Homo sapiens PARD3 (Partitioning defective 3 homolog) (entries 1 to 287 of 574)

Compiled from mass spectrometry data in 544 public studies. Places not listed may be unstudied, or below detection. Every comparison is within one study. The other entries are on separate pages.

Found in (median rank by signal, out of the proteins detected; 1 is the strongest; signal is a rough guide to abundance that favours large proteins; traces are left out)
embryoid bodies	no. 660 of 7200 (1 study)
ovarian clear cell carcinoma cells	no. 630 of 6100 (1 study)
Huh7 cells (Homo sapiens with SARS coronavirus)	no. 720 of 6500 (1 study)
Huh7 cells (Homo sapiens with MERS coronavirus)	no. 760 of 6900 (1 study)
renal proximal tubular epithelial cells	no. 840 of 7500 (1 study)
renal proximal tubular epithelial cells (Homo sapiens with BK polyomavirus)	no. 850 of 7500 (1 study)
LM2 cells	no. 890 of 7400 (1 study)
D283 Med cells	no. 1100 of 9600 (1 study)
JJN-3 cells	no. 1100 of 8400 (1 study)
blood platelets	no. 920 of 3700 (2 studies, 830 to 1000)
foreskin fibroblasts	no. 1300 of 7200 (1 study)
NCI-H929 cells	no. 1500 of 8500 (1 study)
BLM cells	no. 1500 of 7700 (1 study)
SNU-423 cells	no. 1400 of 6600 (1 study)
HEK293 Flp-In cells	no. 1600 of 8400 (1 study)
MO3.13 cells	no. 990 of 3200 (1 study)
kidney tubular epithelial cells	no. 1700 of 9200 (1 study)
N/TERT-1 keratinocytes	no. 1500 of 6900 (1 study)
SW1710 cells	no. 900 of 2500 (1 study)
Hep3B2.1-7 cells	no. 1500 of 6600 (1 study)
cancer cell lines	no. 1500 of 6900 (2 studies, 1100 to 1900)
fibroblasts (Homo sapiens with Murine respirovirus)	no. 1600 of 7300 (1 study)
ARPE-19 cells	no. 1700 of 8300 (1 study)
stem cell-derived cerebral organoids	no. 1400 of 5600 (1 study)
giant cell tumor of bone cells	no. 1600 of 7000 (1 study)
mesangial cells	no. 1600 of 6800 (1 study)
A549 cells (Homo sapiens with Simian adenovirus Y25 with Severe acute respiratory syndrome coronavirus 2)	no. 1600 of 6400 (1 study)
1321N1 cells	no. 2100 of 11000 (1 study)
gingival fibroblasts (Homo sapiens with Human alphaherpesvirus 1)	no. 1400 of 5200 (1 study)
KBM-7 cells	no. 1700 of 7500 (1 study)
HFFF2 cells	no. 1600 of 6700 (1 study)
NCI-H1975 cells	no. 1800 of 7900 (1 study)
kidney tubulointerstitium	no. 1700 of 6800 (1 study)
SK-MEL-147 cells	no. 1900 of 8000 (1 study)
A549-hACE2 cells (Homo sapiens with Severe acute respiratory syndrome coronavirus 2)	no. 1800 of 6700 (1 study)
blood serum	no. 790 of 1300 (1 study)
platelets	no. 1300 of 3500 (4 studies, 1100 to 2100)
iPSC-derived retinal pigment epithelium	no. 1900 of 7600 (1 study)
COR-L24 cells	no. 2100 of 8500 (1 study)
A549-hACE2 cells	no. 1800 of 6700 (1 study)
urothelial cells (Homo sapiens with BK polyomavirus)	no. 2000 of 7500 (1 study)
urothelial cells	no. 2000 of 7500 (1 study)
Caki-2 cells	no. 1300 of 3300 (1 study)
A549 cells (Homo sapiens with Influenza A virus)	no. 2100 of 8600 (3 studies, 1700 to 2300)
QH cells	no. 1400 of 3500 (1 study)
HK-2 cells (Homo sapiens with Severe acute respiratory syndrome coronavirus 2)	no. 1600 of 4300 (1 study)
bronchial epithelial cells	no. 1800 of 5500 (1 study)
Flp-In T-REx 293 cells	no. 2200 of 8300 (1 study)
bronchial epithelial cells (Homo sapiens with Severe acute respiratory syndrome coronavirus 2)	no. 1800 of 5400 (1 study)
Calu-3 cells (Homo sapiens with Severe acute respiratory syndrome coronavirus 2)	no. 2100 of 7400 (3 studies, 1700 to 3600)
VL-17A cells	no. 2000 of 6100 (1 study)
MEG-01 cells	no. 2200 of 7400 (1 study)
bronchial epithelial cells (Homo sapiens with Severe acute respiratory syndrome-related coronavirus)	no. 1900 of 5400 (1 study)
embryonic stem cells	no. 2100 of 7100 (6 studies, 1200 to 4500)
HT-1080 cells	no. 2400 of 8500 (2 studies, 2000 to 2700)
A549 cells (Homo sapiens with Severe acute respiratory syndrome coronavirus 2)	no. 2000 of 6000 (2 studies, 1900 to 2100)
AsPC-1 cells	no. 1900 of 5300 (2 studies, 1800 to 2000)
colon goblet cells	no. 2100 of 6800 (1 study)
OPM-2 cells	no. 2300 of 8100 (1 study)
luminal progenitor cells	no. 2000 of 5800 (1 study)
HCCLM3 cells	no. 2000 of 5800 (1 study)
BT-20 cells	no. 2000 of 6000 (2 studies, 1300 to 2700)
PC-3 cells	no. 2200 of 6900 (7 studies, 1400 to 3400)
MCF7 and T47D cells	no. 2200 of 7400 (1 study)
NCI-H660 cells	no. 2500 of 9500 (1 study)
iPSC-derived midbrain progenitor cells	no. 2100 of 6700 (1 study)
SW1990 cells	no. 2200 of 7000 (1 study)
293T cells (Homo sapiens with Severe acute respiratory syndrome coronavirus 2)	no. 2300 of 7600 (1 study)
HFFF2 cells (Homo sapiens with Human betaherpesvirus 5)	no. 2200 of 6800 (1 study)
293T cells	no. 2300 of 7600 (1 study)
SK-BR-3 cells	no. 2000 of 5700 (2 studies, 1800 to 2200)
1BR3-hTERT cells	no. 2300 of 7400 (1 study)
fibroblasts	no. 2300 of 7300 (3 studies, 1600 to 3000)
Huh7 cells (Homo sapiens with Severe acute respiratory syndrome coronavirus 2)	no. 2100 of 5900 (2 studies, 1400 to 2800)
A-498 cells	no. 2000 of 5300 (2 studies, 1900 to 2100)
induced pluripotent stem cells	no. 2400 of 7700 (14 studies, middle half 2000 to 2800)
LS180 cells	no. 2900 of 11000 (1 study)
RKO cells	no. 2200 of 6500 (6 studies, 1200 to 2900)
MEL202 R625G-DEG cells	no. 2500 of 7900 (1 study)
NB1 cells	no. 2600 of 8300 (2 studies, 1500 to 3600)
HUVEC-CS cells	no. 2200 of 5900 (1 study)
organotypic epidermis	no. 2300 of 6700 (1 study)
OE33 cells	no. 1900 of 4600 (2 studies, 1200 to 2700)
lymphoma cell lines	no. 2700 of 9100 (1 study)
breast tumor	no. 1900 of 4500 (2 studies, 450 to 3400)
BeWo b30 cells	no. 1800 of 4000 (1 study)
placenta barrier model	no. 2400 of 7000 (1 study)
proximal tubular epithelial cells	no. 2300 of 6400 (1 study)
HaCaT cells	no. 2600 of 8400 (3 studies, 2500 to 3000)
HEK293A cells	no. 1900 of 4400 (1 study)
Caco-2 cells (Homo sapiens with Severe acute respiratory syndrome coronavirus 2)	no. 2100 of 5200 (3 studies, 2000 to 3700)
Caco-2 cells	no. 2300 of 6000 (4 studies, 1800 to 3600)
LS174T cells	no. 2300 of 6000 (1 study)
MDA-MB-468 cells	no. 2400 of 6700 (3 studies, 2300 to 3300)
SKOV3-IP1 cells	no. 2300 of 6300 (1 study)
cancer-associated fibroblasts	no. 2400 of 6700 (2 studies, 2000 to 2900)
NCI-H292 cells	no. 2300 of 6000 (1 study)
U2OS cells	no. 2400 of 6600 (13 studies, middle half 1700 to 2600)
MRC-5 cells (Homo sapiens with Simian adenovirus Y25 with Severe acute respiratory syndrome coronavirus 2)	no. 2300 of 5900 (1 study)
KURAMOCHI cells	no. 2100 of 5100 (1 study)
intrahepatic cholangiocarcinoma cell lines	no. 1500 of 2700 (1 study)
JHOC-5 cells	no. 2500 of 6900 (2 studies, 2400 to 2500)
transplanted colon organoids	no. 2400 of 6700 (1 study)
RPTEC/TERT1 cells	no. 1700 of 3300 (2 studies, 1600 to 1900)
colon cancer cells	no. 2400 of 6100 (1 study)
blastocyst	no. 2300 of 5800 (1 study)
iPS cells	no. 2600 of 7100 (2 studies, 2400 to 2700)
HFFF-TERT fibroblasts (Homo sapiens with human cytomegalovirus)	no. 2600 of 7300 (1 study)
tumor	no. 2400 of 6200 (1 study)
OVCAR-8 cells	no. 2400 of 6300 (2 studies, 1200 to 3700)
22Rv1 cells	no. 2400 of 6100 (2 studies, 1600 to 3200)
TT cells	no. 2800 of 8100 (1 study)
osteosarcoma cells	no. 2600 of 7100 (1 study)
ACHN cells	no. 1800 of 3400 (1 study)
A549 cells	no. 2500 of 6500 (23 studies, middle half 1900 to 2900)
HT-29 cells	no. 2900 of 8300 (4 studies, 980 to 3800)
BT-549 cells	no. 2600 of 7000 (3 studies, 1400 to 3600)
DLD-1 cells	no. 2800 of 7800 (4 studies, 1800 to 3400)
NT2-D1 cells	no. 2200 of 4800 (1 study)
iPSC-derived podocytes	no. 1900 of 3400 (1 study)
KCNR cells	no. 3000 of 8700 (1 study)
A1847 cells	no. 2100 of 4400 (1 study)
RCC4 cells	no. 2500 of 6300 (1 study)
colon organoids	no. 2800 of 7500 (1 study)
OECM-1 cells	no. 2600 of 6700 (1 study)
HaCaT cells (Homo sapiens with Human alphaherpesvirus 1)	no. 2500 of 5800 (1 study)
Caki-1 cells	no. 1900 of 3400 (1 study)
A549 cells (Homo sapiens with Influenza B virus)	no. 2400 of 5300 (1 study)
2-cell embryo	no. 2500 of 6100 (1 study)
MD55A3 cells	no. 2800 of 7700 (1 study)
HCT-15 cells	no. 2400 of 5400 (1 study)
valve interstitial cells	no. 2800 of 7600 (1 study)
UM-UC-3 cells	no. 2100 of 4100 (2 studies)
SU.86.86 cells	no. 2900 of 7900 (1 study)
A549 cells (Homo sapiens with Human adenovirus C serotype 5)	no. 2500 of 5600 (1 study)
HepG2 cells	no. 2800 of 7400 (14 studies, middle half 2400 to 4000)
iPSC-derived astrocytes (Homo sapiens with JC polyomavirus)	no. 2900 of 7600 (1 study)
H9 embryonic stem cells	no. 2200 of 4600 (1 study)
pancreatic cancer cell lines	no. 2000 of 3500 (1 study)
Calu-3 cells	no. 2900 of 7400 (2 studies, 2200 to 3600)
CuFi-5 cells	no. 2000 of 3700 (1 study)
fibroblasts (Homo sapiens with Human betaherpesvirus 5)	no. 2800 of 6900 (1 study)
bone marrow mesenchymal stem cells	no. 2800 of 7100 (1 study)
MDA-MB-231-LM2 cells	no. 2500 of 5600 (1 study)
iPSC-derived cardiomyocytes	no. 3100 of 8600 (2 studies, 2900 to 3300)
skin fibroblasts	no. 2700 of 6500 (2 studies, 2300 to 3100)
TIG-3 cells	no. 2800 of 6700 (1 study)
A431 cells	no. 3000 of 8000 (2 studies, 1600 to 4400)
trophectoderm-like cells	no. 3200 of 8600 (1 study)
MRC-5 cells	no. 2600 of 5900 (1 study)
Mast97 cells	no. 3200 of 8700 (1 study)
soleus muscle	no. 2600 of 5800 (1 study)
MAST109 cells	no. 3200 of 8700 (1 study)
metastatic pancreatic ductal adenocarcinoma tumor	no. 2900 of 7000 (1 study)
QBI-293 cells	no. 2900 of 7000 (1 study)
lung	no. 3400 of 9800 (2 studies, 2900 to 4000)
retinal pigment epithelium	no. 2900 of 7100 (1 study)
OVCAR-3 cells	no. 3200 of 8700 (2 studies, 3000 to 3500)
pancreatic cancer cells	no. 2800 of 6300 (3 studies, 2400 to 4200)
MCF-7 cells	no. 2800 of 6600 (17 studies, middle half 2300 to 3300)
HCT116 cells	no. 2900 of 6700 (15 studies, middle half 2400 to 3600)
SH-SY5Y cells	no. 3100 of 8000 (10 studies, middle half 2700 to 3800)
neural stem cells	no. 3200 of 8400 (2 studies, 2600 to 3800)
ERα-CALUX cells	no. 2400 of 4700 (1 study)
keratinocytes	no. 2500 of 4900 (1 study)
colorectal cancer organoids	no. 2800 of 6300 (2 studies, 2300 to 3300)
AC16 cells (Homo sapiens with Severe acute respiratory syndrome coronavirus 2)	no. 2300 of 4400 (1 study)
head and neck squamous cell carcinoma tumor	no. 3400 of 9200 (1 study)
HFFF-TERT fibroblasts (Homo sapiens with Human betaherpesvirus 5)	no. 3000 of 7000 (2 studies, 2600 to 3400)
Jurkat cells	no. 3100 of 7500 (8 studies, middle half 2800 to 4300)
HEK293 cells	no. 3000 of 7100 (29 studies, middle half 2200 to 4000)
osteoblasts	no. 3000 of 7100 (1 study)
iPSC-derived neuronal cells	no. 3100 of 7600 (1 study)
skin organoid epidermis	no. 3000 of 7100 (1 study)
skin	no. 2600 of 5300 (2 studies, 2100 to 3100)
SK-MEL-239 cells	no. 2500 of 4700 (1 study)
MDA-MB-231 cells	no. 2800 of 5900 (17 studies, middle half 2200 to 3300)
Ishikawa cells	no. 3000 of 6800 (1 study)
NCI-H1650 cells	no. 2100 of 3300 (1 study)
T24 cells	no. 3300 of 7700 (2 studies, 3200 to 3300)
esophagus	no. 2900 of 5900 (2 studies, 1900 to 3800)
RPE1 cells	no. 2700 of 5100 (2 studies, 2000 to 3300)
peripheral blood mononuclear cells	no. 3000 of 6500 (2 studies, 1900 to 4100)
SK-MEL-28 cells	no. 3900 of 11000 (1 study)
HEK293T cells	no. 3200 of 7200 (19 studies, middle half 2800 to 3800)
CHME3 cells	no. 2300 of 3800 (1 study)
LPS141 cells	no. 3100 of 6600 (1 study)
MIA PaCa-2 cells	no. 2900 of 6100 (3 studies, 2600 to 3300)
T-REx-293 cells	no. 3200 of 7100 (2 studies, 3000 to 3300)
GP2d cells	no. 3100 of 6700 (1 study)
Hs 578T cells	no. 2900 of 5600 (2 studies, 2000 to 3800)
hepatocytes	no. 2800 of 5200 (2 studies, 2700 to 2800)
cultured breast cell line	no. 3200 of 6900 (1 study)
MCF10A cells	no. 3300 of 7200 (5 studies, 2400 to 4200)
hESC-derived organoids	no. 3300 of 7200 (1 study)
iPSC-derived neural cells	no. 3500 of 8300 (1 study)
ovarian tumor	no. 3500 of 8100 (2 studies, 3000 to 4000)
NLF cells	no. 2300 of 3600 (1 study)
SUM159PT cells	no. 3000 of 6000 (4 studies, 2400 to 3500)
dermal fibroblasts	no. 3000 of 5700 (4 studies, 1000 to 5400)
Flp-In 293 cells	no. 3400 of 7700 (1 study)
SW1463 cells	no. 3700 of 8600 (1 study)
A2780 cells	no. 3400 of 7300 (3 studies, 2400 to 5100)
SNU-C5 cells (Homo sapiens with Escherichia coli)	no. 3800 of 9100 (1 study)
HAP1 cells	no. 3300 of 7100 (9 studies, middle half 2200 to 3900)
PEO1 cells	no. 3100 of 6300 (1 study)
EGI-1 cells	no. 3000 of 5800 (1 study)
T47D cells	no. 3000 of 5600 (3 studies, 2900 to 3900)
MOLT-4 cells	no. 3000 of 5600 (2 studies, 2000 to 3900)
germinal vesicle oocytes	no. 3100 of 6000 (1 study)
BT-474 cells	no. 3000 of 5800 (4 studies, 2500 to 4100)
midbrain organoids	no. 3200 of 6300 (1 study)
iPSC-derived cardiac cells	no. 3300 of 6800 (1 study)
NCI-H2030 cells	no. 3000 of 5600 (2 studies, 2700 to 3300)
HBEC3-KT cells	no. 2700 of 4600 (1 study)
Huh7 cells	no. 3500 of 7500 (8 studies, middle half 1800 to 4300)
NCI-H1568 cells	no. 3400 of 7200 (1 study)
EBC-1 cells	no. 3400 of 7100 (1 study)
SCC13 cells	no. 2700 of 4400 (1 study)
hTERT RPE-1 cells	no. 3600 of 7800 (2 studies, 2600 to 4600)
U-87 MG cells	no. 3600 of 7900 (2 studies, 3000 to 4200)
A549-ACE2 cells (Homo sapiens with Severe acute respiratory syndrome coronavirus 2)	no. 3100 of 5700 (3 studies, 1000 to 3400)
GAMG cells	no. 3400 of 7000 (2 studies, 3300 to 3500)
pancreatic tumor	no. 3700 of 8200 (2 studies, 3600 to 3800)
coronary artery endothelial cells	no. 2800 of 4800 (1 study)
SK-N-SH cells (Homo sapiens with Severe acute respiratory syndrome coronavirus 2)	no. 2800 of 4600 (1 study)
medulloblastoma tumor	no. 3700 of 8300 (1 study)
fibroblasts (Homo sapiens with human cytomegalovirus)	no. 3300 of 6600 (1 study)
T-ALL cells	no. 3600 of 7500 (1 study)
K029A cells	no. 3400 of 6600 (1 study)
Kasumi-1 cells	no. 2700 of 4200 (1 study)
SD-1 cells	no. 3100 of 5700 (1 study)
skin tumor	no. 3300 of 6500 (1 study)
KMS-34 cells	no. 2800 of 4700 (1 study)
HFF-1 cells	no. 3500 of 7200 (2 studies, 3400 to 3600)
low-grade serous ovarian carcinoma cell lines	no. 3100 of 5500 (1 study)
SK-N-BE(2) cells (Homo sapiens with Human alphaherpesvirus 3)	no. 3100 of 5600 (1 study)
kidney organoids	no. 2700 of 4200 (1 study)
neural progenitor cells	no. 3600 of 7500 (2 studies)
IGROV1 cells	no. 3000 of 5200 (1 study)
A375 cells	no. 3600 of 7400 (6 studies, 3100 to 5400)
SNU-C5 cells	no. 3800 of 8000 (1 study)
A549-ACE2 cells (Homo sapiens with Severe acute respiratory syndrome-related coronavirus)	no. 3200 of 5700 (1 study)
iPSC-derived astrocytes	no. 3500 of 6800 (4 studies, 890 to 4500)
adrenal gland	no. 3600 of 6900 (2 studies, 3400 to 3800)
MDA-MB-415 cells	no. 2700 of 4000 (1 study)
Panc 10.05 cells	no. 3200 of 5500 (1 study)
craniopharyngioma	no. 3100 of 5300 (1 study)
mesenchymal stem cells	no. 3700 of 7200 (2 studies, 3000 to 4400)
GSC456 glioblastoma stem cells	no. 3600 of 7000 (1 study)
medulloblastoma	no. 3800 of 7700 (2 studies, 3700 to 3900)
kidney cortex	no. 3400 of 6200 (1 study)
nasal epithelium ALI culture (Homo sapiens with Severe acute respiratory syndrome coronavirus 2)	no. 2900 of 4300 (1 study)
ES-2 cells	no. 3000 of 4800 (1 study)
MFM223 and MDA-MB-231 cells	no. 3600 of 6900 (1 study)
SaOS-2 cells	no. 3700 of 7000 (1 study)
hCMEC/D3 cells	no. 3200 of 5500 (2 studies, 1100 to 5400)
cardiac organoids	no. 3600 of 6600 (1 study)
induced neurons	no. 3800 of 7600 (3 studies, 2100 to 4400)
SK-OV-3 cells	no. 3100 of 4800 (3 studies, 1600 to 3100)
LS1034 cells	no. 3900 of 7900 (1 study)
MM.1S cells	no. 3700 of 7000 (3 studies, 2300 to 4000)
BJ-5ta cells	no. 3500 of 6400 (1 study)
SEM cells	no. 4000 of 8100 (1 study)
tumor pericytes	no. 3300 of 5600 (1 study)
K562 cells	no. 3900 of 7700 (7 studies, 2300 to 5000)
nasal epithelium ALI culture	no. 2900 of 4300 (1 study)
OVSAHO cells	no. 3100 of 5000 (1 study)
naive pluripotent stem cells	no. 2900 of 4300 (1 study)
A549-ACE2 cells	no. 3400 of 5700 (3 studies, 1100 to 3400)
iPSC-derived neurons	no. 3900 of 7500 (4 studies, 2900 to 5700)
LP-1 cells	no. 4100 of 8100 (1 study)
H460 cells	no. 3600 of 6500 (1 study)
iPSC-derived myoblasts	no. 3400 of 5700 (1 study)
VCaP cells	no. 3800 of 7100 (1 study)
H441 cells	no. 4000 of 7700 (2 studies, 3700 to 4300)
brain organoids (Homo sapiens with Oropouche virus)	no. 3300 of 5200 (1 study)
DU145 cells	no. 3600 of 6200 (2 studies, 2800 to 4400)
liver	no. 3600 of 6000 (3 studies, 2800 to 3700)
glioblastoma cells	no. 4400 of 8700 (2 studies, 4200 to 4500)
colorectal tumor	no. 4200 of 8000 (2 studies, 3900 to 4500)
lentoid bodies	no. 4400 of 8700 (1 study)
cortical organoids	no. 3300 of 4800 (1 study)
SK-N-BE(2) cells	no. 3800 of 6600 (2 studies, 3100 to 4500)
induced hepatocytes	no. 3600 of 5900 (1 study)
kidney	no. 3800 of 6400 (1 study)
THP-1 cells	no. 3600 of 5700 (2 studies, 2400 to 4800)